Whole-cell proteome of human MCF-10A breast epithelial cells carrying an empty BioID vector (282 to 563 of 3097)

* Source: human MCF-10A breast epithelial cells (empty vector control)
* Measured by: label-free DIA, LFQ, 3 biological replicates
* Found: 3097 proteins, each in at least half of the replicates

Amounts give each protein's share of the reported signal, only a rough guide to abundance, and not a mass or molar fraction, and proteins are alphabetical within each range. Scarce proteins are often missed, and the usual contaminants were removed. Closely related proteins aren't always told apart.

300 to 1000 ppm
* ABCE1 (ATP-binding cassette sub-family E member 1) [P61221]
* ACAA2 (3-ketoacyl-CoA thiolase, mitochondrial) [P42765]
* ACAT2 (Acetyl-CoA acetyltransferase, cytosolic) [Q9BWD1]
* ACO1 (Cytoplasmic aconitate hydratase) [P21399]
* ACSL1 (Long-chain-fatty-acid--CoA ligase 1) [P33121]
* ACTR2 (Actin-related protein 2) [P61160]
* ADH5 (Alcohol dehydrogenase class-3) [P11766]
* ADSS2 (Adenylosuccinate synthetase isozyme 2) [P30520]
* AHNAK2 (Protein AHNAK2) [Q8IVF2]
* AIMP1 (Aminoacyl tRNA synthase complex-interacting multifunctional protein 1) [Q12904]
* AK2 (Adenylate kinase 2, mitochondrial) [P54819]
* AK3 (GTP:AMP phosphotransferase AK3, mitochondrial) [Q9UIJ7]
* AKR1C3 (Aldo-keto reductase family 1 member C3) [P42330]
* ALDH18A1 (Delta-1-pyrroline-5-carboxylate synthase) [P54886]
* ALDH7A1 (Alpha-aminoadipic semialdehyde dehydrogenase) [P49419]
* ALYREF (THO complex subunit 4) [Q86V81]
* ANP32A (Acidic leucine-rich nuclear phosphoprotein 32 family member A) [P39687]
* ANP32B (Acidic leucine-rich nuclear phosphoprotein 32 family member B) [Q92688]
* ANXA4 (Annexin A4) [P09525]
* AP2B1 (AP-2 complex subunit beta) [P63010]
* APEX1 (DNA repair nuclease/redox regulator APEX1) [P27695]
* APMAP (Adipocyte plasma membrane-associated protein) [Q9HDC9]
* APRT (Adenine phosphoribosyltransferase) [P07741]
* ARF1/ARF3 (ADP-ribosylation factor 1) [P84077]
* ASS1 (Argininosuccinate synthase) [P00966]
* ATG2A (Autophagy-related protein 2 homolog A) [Q2TAZ0]
* ATP1B3 (Sodium/potassium-transporting ATPase subunit beta-3) [P54709]
* ATP2A2 (Sarcoplasmic/endoplasmic reticulum calcium ATPase 2) [P16615]
* ATP5PD (ATP synthase peripheral stalk subunit d, mitochondrial) [O75947]
* ATP5PO (ATP synthase peripheral stalk subunit OSCP, mitochondrial) [P48047]
* BANF1 (Barrier-to-autointegration factor) [O75531]
* BRAT1 (Integrator complex assembly factor BRAT1) [Q6PJG6]
* CACYBP (Calcyclin-binding protein) [Q9HB71]
* CAD (Multifunctional protein CAD) [P27708]
* CALU (Calumenin) [O43852]
* CAPG (Macrophage-capping protein) [P40121]
* CAPN2 (Calpain-2 catalytic subunit) [P17655]
* CAPZA1 (F-actin-capping protein subunit alpha-1) [P52907]
* CAPZB (F-actin-capping protein subunit beta) [P47756]
* CAST (Calpastatin) [P20810]
* CAV1 (Caveolin-1) [Q03135]
* CAVIN1 (Caveolae-associated protein 1) [Q6NZI2]
* CBR1 (Carbonyl reductase [NADPH] 1) [P16152]
* CD44 (CD44 antigen) [P16070]
* CD59 (CD59 glycoprotein) [P13987]
* CKMT1A (Creatine kinase U-type, mitochondrial) [P12532]
* CLIC4 (Chloride intracellular channel protein 4) [Q9Y696]
* CNDP2 (Cytosolic non-specific dipeptidase) [Q96KP4]
* COPA (Coatomer subunit alpha) [P53621]
* COPB1 (Coatomer subunit beta) [P53618]
* COPB2 (Coatomer subunit beta') [P35606]
* COPG1 (Coatomer subunit gamma-1) [Q9Y678]
* COX4I1 (Cytochrome c oxidase subunit 4 isoform 1, mitochondrial) [P13073]
* COX5B (Cytochrome c oxidase subunit 5B, mitochondrial) [P10606]
* CSRP1 (Cysteine and glycine-rich protein 1) [P21291]
* CTSD (Cathepsin D) [P07339]
* CTTN (Src substrate cortactin) [Q14247]
* CYB5R3 (NADH-cytochrome b5 reductase 3) [P00387]
* CYC1 (Cytochrome c1, heme protein, mitochondrial) [P08574]
* DARS1 (Aspartate--tRNA ligase, cytoplasmic) [P14868]
* DDT/DDTL (D-dopachrome decarboxylase) [P30046]
* DDX1 (ATP-dependent RNA helicase DDX1) [Q92499]
* DDX3X/DDX3Y (ATP-dependent RNA helicase DDX3X) [O00571]
* DDX5 (Probable ATP-dependent RNA helicase DDX5) [P17844]
* DEK (Protein DEK) [P35659]
* DLAT (Dihydrolipoyllysine-residue acetyltransferase component of pyruvate dehydrogenase complex, mitochondrial) [P10515]
* DLD (Dihydrolipoyl dehydrogenase, mitochondrial) [P09622]
* DLST (Dihydrolipoyllysine-residue succinyltransferase component of 2-oxoglutarate dehydrogenase complex, mitochondrial) [P36957]
* DNAJA1 (DnaJ homolog subfamily A member 1) [P31689]
* DNM1L (Dynamin-1-like protein) [O00429]
* ECHS1 (Enoyl-CoA hydratase, mitochondrial) [P30084]
* EIF2S1 (Eukaryotic translation initiation factor 2 subunit 1) [P05198]
* EIF2S2 (Eukaryotic translation initiation factor 2 subunit 2) [P20042]
* EIF2S3/EIF2S3B (Eukaryotic translation initiation factor 2 subunit 3) [P41091]
* EIF3B (Eukaryotic translation initiation factor 3 subunit B) [P55884]
* EIF3C/EIF3CL (Eukaryotic translation initiation factor 3 subunit C) [Q99613]
* EIF3J (Eukaryotic translation initiation factor 3 subunit J) [O75822]
* EIF4G1 (Eukaryotic translation initiation factor 4 gamma 1) [Q04637]
* EIF4H (Eukaryotic translation initiation factor 4H) [Q15056]
* EIF5B (Eukaryotic translation initiation factor 5B) [O60841]
* EPHX1 (Epoxide hydrolase 1) [P07099]
* EPPK1 (Epiplakin) [P58107]
* ERH (Enhancer of rudimentary homolog) [P84090]
* ESD (S-formylglutathione hydrolase) [P10768]
* ETFA (Electron transfer flavoprotein subunit alpha, mitochondrial) [P13804]
* ETFB (Electron transfer flavoprotein subunit beta) [P38117]
* EZR (Ezrin) [P15311]
* FKBP1A (Peptidyl-prolyl cis-trans isomerase FKBP1A) [P62942]
* FKBP3 (Peptidyl-prolyl cis-trans isomerase FKBP3) [Q00688]
* FUBP1 (Far upstream element-binding protein 1) [Q96AE4]
* FUS (RNA-binding protein FUS) [P35637]
* GARS1 (Glycine--tRNA ligase) [P41250]
* GCN1 (Stalled ribosome sensor GCN1) [Q92616]
* GLO1 (Lactoylglutathione lyase) [Q04760]
* GLS (Glutaminase kidney isoform, mitochondrial) [O94925]
* GOT1 (Aspartate aminotransferase, cytoplasmic) [P17174]
* GPX1 (Glutathione peroxidase 1) [P07203]
* GSTO1 (Glutathione S-transferase omega-1) [P78417]
* H2AZ2/H2AZ1 (Histone H2A.V) [Q71UI9]
* H2BC21/H2BC3/H2BC17/… (Histone H2B type 2-E) [Q16778]
* HARS1 (Histidine--tRNA ligase, cytoplasmic) [P12081]
* HDLBP (Vigilin) [Q00341]
* HK1 (Hexokinase-1) [P19367]
* HMGB2 (High mobility group protein B2) [P26583]
* HSD17B10 (3-hydroxyacyl-CoA dehydrogenase type-2) [Q99714]
* HSD17B4 (Peroxisomal multifunctional enzyme type 2) [P51659]
* HSPA4L (Heat shock 70 kDa protein 4L) [O95757]
* IARS2 (Isoleucine--tRNA ligase, mitochondrial) [Q9NSE4]
* IDH1 (Isocitrate dehydrogenase [NADP] cytoplasmic) [O75874]
* IDH3A (Isocitrate dehydrogenase [NAD] subunit alpha, mitochondrial) [P50213]
* IFI16 (Gamma-interferon-inducible protein 16) [Q16666]
* IFITM3 (Interferon-induced transmembrane protein 3) [Q01628]
* ILF2 (Interleukin enhancer-binding factor 2) [Q12905]
* IMMT (MICOS complex subunit MIC60) [Q16891]
* ITGB1 (Integrin beta-1) [P05556]
* ITGB4 (Integrin beta-4) [P16144]
* JPT1 (Jupiter microtubule associated homolog 1) [Q9UK76]
* JUP (Junction plakoglobin) [P14923]
* KARS1 (Lysine--tRNA ligase) [Q15046]
* KHDRBS1 (KH domain-containing, RNA-binding, signal transduction-associated protein 1) [Q07666]
* KHSRP (Far upstream element-binding protein 2) [Q92945]
* KIF5B (Kinesin-1 heavy chain) [P33176]
* KRT19 (Keratin, type I cytoskeletal 19) [P08727]
* KTN1 (Kinectin) [Q86UP2]
* LAP3 (Cytosol aminopeptidase) [P28838]
* LETM1 (Mitochondrial proton/calcium exchanger protein) [O95202]
* LGALS3 (Galectin-3) [P17931]
* LMAN1 (Protein ERGIC-53) [P49257]
* LMAN2 (Vesicular integral-membrane protein VIP36) [Q12907]
* LMNB2 (Lamin-B2) [Q03252]
* LONP1 (Lon protease homolog, mitochondrial) [P36776]
* LRRC59 (Leucine-rich repeat-containing protein 59) [Q96AG4]
* LTA4H (Leukotriene A-4 hydrolase) [P09960]
* MARS1 (Methionine--tRNA ligase, cytoplasmic) [P56192]
* MAT2A (S-adenosylmethionine synthase isoform type-2) [P31153]
* MDH1 (Malate dehydrogenase, cytoplasmic) [P40925]
* MT-CO2 (Cytochrome c oxidase subunit 2) [P00403]
* MT2A/MT1G (Metallothionein-2) [P02795]
* MTDH (Protein LYRIC) [Q86UE4]
* MYH10 (Myosin-10) [P35580]
* MYL12A/MYL12B/MYL9 (Myosin regulatory light chain 12A) [P19105]
* MYO1C (Unconventional myosin-Ic) [O00159]
* MYOF (Myoferlin) [Q9NZM1]
* NACA (Nascent polypeptide-associated complex subunit alpha, muscle-specific form) [E9PAV3]
* NAP1L1 (Nucleosome assembly protein 1-like 1) [P55209]
* NARS1 (Asparagine--tRNA ligase, cytoplasmic) [O43776]
* NASP (Nuclear autoantigenic sperm protein) [P49321]
* NAXE (NAD(P)H-hydrate epimerase) [Q8NCW5]
* NDUFS1 (NADH-ubiquinone oxidoreductase 75 kDa subunit, mitochondrial) [P28331]
* NIBAN2 (Protein Niban 2) [Q96TA1]
* NONO (Non-POU domain-containing octamer-binding protein) [Q15233]
* NOP56 (Nucleolar protein 56) [O00567]
* NPEPPS (Puromycin-sensitive aminopeptidase) [P55786]
* NUDC (Nuclear migration protein nudC) [Q9Y266]
* NUTF2 (Nuclear transport factor 2) [P61970]
* OAT (Ornithine aminotransferase, mitochondrial) [P04181]
* OGDH (2-oxoglutarate dehydrogenase complex component E1) [Q02218]
* OGFR (Opioid growth factor receptor) [Q9NZT2]
* OLA1 (Obg-like ATPase 1) [Q9NTK5]
* PAK2 (Serine/threonine-protein kinase PAK 2) [Q13177]
* PCMT1 (Protein-L-isoaspartate(D-aspartate) O-methyltransferase) [P22061]
* PCNA (Proliferating cell nuclear antigen) [P12004]
* PDCD6IP (Programmed cell death 6-interacting protein) [Q8WUM4]
* PDHA1 (Pyruvate dehydrogenase E1 component subunit alpha, somatic form, mitochondrial) [P08559]
* PDHB (Pyruvate dehydrogenase E1 component subunit beta, mitochondrial) [P11177]
* PDLIM1 (PDZ and LIM domain protein 1) [O00151]
* PGM1 (Phosphoglucomutase-1) [P36871]
* PHB2 (Prohibitin-2) [Q99623]
* PNP (Purine nucleoside phosphorylase) [P00491]
* PRDX3 (Thioredoxin-dependent peroxide reductase, mitochondrial) [P30048]
* PRDX4 (Peroxiredoxin-4) [Q13162]
* PRPF19 (Pre-mRNA-processing factor 19) [Q9UMS4]
* PSAP (Prosaposin) [P07602]
* PSAT1 (Phosphoserine aminotransferase) [Q9Y617]
* PSMA1 (Proteasome subunit alpha type-1) [P25786]
* PSMA7 (Proteasome subunit alpha type-7) [O14818]
* PSMB1 (Proteasome subunit beta type-1) [P20618]
* PSMC1 (26S proteasome regulatory subunit 4) [P62191]
* PSMC2 (26S proteasome regulatory subunit 7) [P35998]
* PSMC3 (26S proteasome regulatory subunit 6A) [P17980]
* PSMC4 (26S proteasome regulatory subunit 6B) [P43686]
* PSMC5 (26S proteasome regulatory subunit 8) [P62195]
* PSMC6 (26S proteasome regulatory subunit 10B) [P62333]
* PSMD1 (26S proteasome non-ATPase regulatory subunit 1) [Q99460]
* PSMD11 (26S proteasome non-ATPase regulatory subunit 11) [O00231]
* PSMD2 (26S proteasome non-ATPase regulatory subunit 2) [Q13200]
* PTMA (Prothymosin alpha) [P06454]
* RAB1B (Ras-related protein Rab-1B) [Q9H0U4]
* RAB7A (Ras-related protein Rab-7a) [P51149]
* RAD23B (UV excision repair protein RAD23 homolog B) [P54727]
* RARS1 (Arginine--tRNA ligase, cytoplasmic) [P54136]
* RBBP7 (Histone-binding protein RBBP7) [Q16576]
* RCC1 (Regulator of chromosome condensation) [P18754]
* RCN1 (Reticulocalbin-1) [Q15293]
* RNH1 (Ribonuclease inhibitor) [P13489]
* RPL10 (Large ribosomal subunit protein uL16) [P27635]
* RPL11 (Large ribosomal subunit protein uL5) [P62913]
* RPL13A/RPL13AP3 (Large ribosomal subunit protein uL13) [P40429]
* RPL15 (Large ribosomal subunit protein eL15) [P61313]
* RPL18A (Large ribosomal subunit protein eL20) [Q02543]
* RPL19 (Large ribosomal subunit protein eL19) [P84098]
* RPL21 (Large ribosomal subunit protein eL21) [P46778]
* RPL24 (Large ribosomal subunit protein eL24) [P83731]
* RPL26 (Large ribosomal subunit protein uL24) [P61254]
* RPL27 (Large ribosomal subunit protein eL27) [P61353]
* RPL27A (Large ribosomal subunit protein uL15) [P46776]
* RPL29 (Large ribosomal subunit protein eL29) [P47914]
* RPL31 (Large ribosomal subunit protein eL31) [P62899]
* RPL32 (Large ribosomal subunit protein eL32) [P62910]
* RPL36 (Large ribosomal subunit protein eL36) [Q9Y3U8]
* RPL9 (Large ribosomal subunit protein uL6) [P32969]
* RPN1 (Dolichyl-diphosphooligosaccharide--protein glycosyltransferase subunit 1) [P04843]
* RPN2 (Dolichyl-diphosphooligosaccharide--protein glycosyltransferase subunit 2) [P04844]
* RPS10/RPS10P5 (Small ribosomal subunit protein eS10) [P46783]
* RPS11 (Small ribosomal subunit protein uS17) [P62280]
* RPS14 (Small ribosomal subunit protein uS11) [P62263]
* RPS15A (Small ribosomal subunit protein uS8) [P62244]
* RPS16 (Small ribosomal subunit protein uS9) [P62249]
* RPS21 (Small ribosomal subunit protein eS21) [P63220]
* RPS27 (Small ribosomal subunit protein eS27) [P42677]
* RPS6 (Small ribosomal subunit protein eS6) [P62753]
* RPS7 (Small ribosomal subunit protein eS7) [P62081]
* RRBP1 (Ribosome-binding protein 1) [Q9P2E9]
* RSL1D1 (Ribosomal L1 domain-containing protein 1) [O76021]
* RTCB (RNA-splicing ligase RtcB homolog) [Q9Y3I0]
* RTN4 (Reticulon-4) [Q9NQC3]
* RUVBL2 (RuvB-like 2) [Q9Y230]
* S100A10 (Protein S100-A10) [P60903]
* SAFB (Scaffold attachment factor B1) [Q15424]
* SDHA (Succinate dehydrogenase [ubiquinone] flavoprotein subunit, mitochondrial) [P31040]
* SEPTIN2 (Septin-2) [Q15019]
* SEPTIN9 (Septin-9) [Q9UHD8]
* SF3A1 (Splicing factor 3A subunit 1) [Q15459]
* SF3B1 (Splicing factor 3B subunit 1) [O75533]
* SF3B2 (Splicing factor 3B subunit 2) [Q13435]
* SFXN1 (Sideroflexin-1) [Q9H9B4]
* SLC25A3 (Solute carrier family 25 member 3) [Q00325]
* SNRNP200 (U5 small nuclear ribonucleoprotein 200 kDa helicase) [O75643]
* SNRPD2 (Small nuclear ribonucleoprotein Sm D2) [P62316]
* SQOR (Sulfide:quinone oxidoreductase, mitochondrial) [Q9Y6N5]
* SRRM2 (Serine/arginine repetitive matrix protein 2) [Q9UQ35]
* SRSF1 (Serine/arginine-rich splicing factor 1) [Q07955]
* SRSF7 (Serine/arginine-rich splicing factor 7) [Q16629]
* SSB (Lupus La protein) [P05455]
* SSBP1 (Single-stranded DNA-binding protein, mitochondrial) [Q04837]
* SSRP1 (FACT complex subunit SSRP1) [Q08945]
* ST13/ST13P5/ST13P4 (Hsc70-interacting protein) [P50502]
* STMN1 (Stathmin) [P16949]
* STOML2 (Stomatin-like protein 2, mitochondrial) [Q9UJZ1]
* SUPT16H (FACT complex subunit SPT16) [Q9Y5B9]
* TALDO1 (Transaldolase) [P37837]
* TARS1 (Threonine--tRNA ligase 1, cytoplasmic) [P26639]
* TBCA (Tubulin-specific chaperone A) [O75347]
* THRAP3 (Thyroid hormone receptor-associated protein 3) [Q9Y2W1]
* TMPO (Lamina-associated polypeptide 2, isoform alpha) [P42166]
* TMSB4X (Thymosin beta-4) [P62328]
* TNKS1BP1 (182 kDa tankyrase-1-binding protein) [Q9C0C2]
* TOMM70 (Mitochondrial import receptor subunit TOM70) [O94826]
* TOP1 (DNA topoisomerase 1) [P11387]
* TPD52L2 (Tumor protein D54) [O43399]
* TPM3 (Tropomyosin alpha-3 chain) [P06753]
* TPR (Nucleoprotein TPR) [P12270]
* TPT1 (Translationally-controlled tumor protein) [P13693]
* TRAP1 (Heat shock protein 75 kDa, mitochondrial) [Q12931]
* TRIM29 (Tripartite motif-containing protein 29) [Q14134]
* TUBB6 (Tubulin beta-6 chain) [Q9BUF5]
* TXNDC17 (Thioredoxin domain-containing protein 17) [Q9BRA2]
* TXNDC5 (Thioredoxin domain-containing protein 5) [Q8NBS9]
* U2AF2 (Splicing factor U2AF 65 kDa subunit) [P26368]
* UBAP2L (Ubiquitin-associated protein 2-like) [Q14157]
* UBE2L3/UBE2L5 (Ubiquitin-conjugating enzyme E2 L3) [P68036]
* UBE2N (Ubiquitin-conjugating enzyme E2 N) [P61088]
* UQCRC2 (Cytochrome b-c1 complex subunit 2, mitochondrial) [P22695]
* UQCRFS1/UQCRFS1P1 (Cytochrome b-c1 complex subunit Rieske, mitochondrial) [P47985]
* USP5 (Ubiquitin carboxyl-terminal hydrolase 5) [P45974]
* VAPA (Vesicle-associated membrane protein-associated protein A) [Q9P0L0]
* VARS1 (Valine--tRNA ligase) [P26640]
* WDR1 (WD repeat-containing protein 1) [O75083]
* XPO1 (Exportin-1) [O14980]
* YBX1 (Y-box-binding protein 1) [P67809]
* YWHAG (14-3-3 protein gamma) [P61981]
* ZYX (Zyxin) [Q15942]